Title: Sus scrofa PGD 6-phosphogluconate dehydrogenase, decarboxylating

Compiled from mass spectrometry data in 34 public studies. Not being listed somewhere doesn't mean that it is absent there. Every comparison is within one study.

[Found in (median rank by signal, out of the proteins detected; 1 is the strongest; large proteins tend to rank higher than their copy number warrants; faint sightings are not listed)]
  airway leukocytes [no. 89 of 2400 (1 study)]
  lung lower lobe [no. 150 of 3200 (1 study)]
  breast [no. 120 of 2200 (1 study)]
  jejunum [no. 100 of 1300 (1 study)]
  jejunum (Sus scrofa domesticus with Porcine epidemic diarrhea virus) [no. 100 of 1300 (1 study)]
  peripheral blood mononuclear cells [no. 150 of 2800 (1 study)]
  lung upper lobe [no. 170 of 2900 (1 study)]
  stomach pylorus [no. 190 of 3000 (1 study)]
  lung [no. 260 of 4600 (1 study)]
  stomach fundus [no. 200 of 2400 (1 study)]
  endometrium [no. 300 of 5100 (1 study)]
  lung [no. 330 of 4200 (2 studies, 260 to 400)]
  anterior pituitary cells [no. 420 of 6400 (1 study)]
  liver [no. 320 of 3700 (2 studies, 260 to 380)]
  caudate nucleus [no. 410 of 5100 (1 study)]
  artery [no. 270 of 2100 (1 study)]
  kidney [no. 340 of 3300 (1 study)]
  IPEC-J2 cells [no. 270 of 2000 (1 study)]
  granulosa cells [no. 420 of 3700 (2 studies, 310 to 540)]
  cerebral cortex [no. 490 of 4600 (1 study)]
  distal colon [no. 420 of 3200 (1 study)]
  retina [no. 190 of 630 (2 studies, 160 to 220)]
  IPEC-J2 cells (Sus scrofa with Salmonella enterica) [no. 360 of 2100 (1 study)]
  pancreatic ductal organoids [no. 750 of 8300 (1 study)]
  ileum [no. 490 of 3300 (1 study)]
  jejunum [no. 500 of 3500 (1 study)]
  proximal colon [no. 560 of 3500 (1 study)]
  right atrium [no. 760 of 5200 (1 study)]
  left atrium [no. 770 of 5200 (1 study)]
  cecum [no. 660 of 3500 (1 study)]
  duodenum [no. 680 of 3500 (1 study)]
  heart left ventricle [no. 690 of 3500 (1 study)]
  right ventricle [no. 840 of 5000 (1 study)]
  bladder urothelium [no. 270 of 490 (1 study)]
  left ventricle [no. 890 of 5000 (1 study)]
  pancreas [no. 1400 of 6500 (2 studies, 780 to 2100)]
  sperm [no. 810 of 1800 (1 study)]
  fermented sausage (Sus scrofa with Lactococcus lactis) [no. 940 of 1900 (1 study)]
  longissimus dorsi muscle [no. 1600 of 5100 (1 study)]
  heart [no. 1200 of 2400 (1 study)]
  sperm [no. 1100 of 1700 (1 study)]
  skeletal muscle [no. 1500 of 3000 (1 study)]

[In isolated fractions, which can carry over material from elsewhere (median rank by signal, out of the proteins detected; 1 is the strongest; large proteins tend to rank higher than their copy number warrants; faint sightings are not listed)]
  liver, cytosol [no. 140 of 1300 (1 study)]
  artery, decellularized extracellular matrix [no. 250 of 2400 (1 study)]
  kidney, cytosol [no. 240 of 1600 (1 study)]
  breast, decellularized extracellular matrix [no. 230 of 1300 (1 study)]
  seminal plasma, extracellular vesicles [no. 440 of 1800 (1 study)]

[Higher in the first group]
  abdominal sepsis with early APRV vs sham laparotomy — blood plasma of female Yorkshire pigs depleted of abundant proteins, 36 h into the experiment — 3.9x (n=4)
  Duchenne muscular dystrophy model (DMD exon 52 deletion) vs wild type — skeletal muscle (tibialis cranialis) of 3.5-month-old pigs — 1.9x (n=3)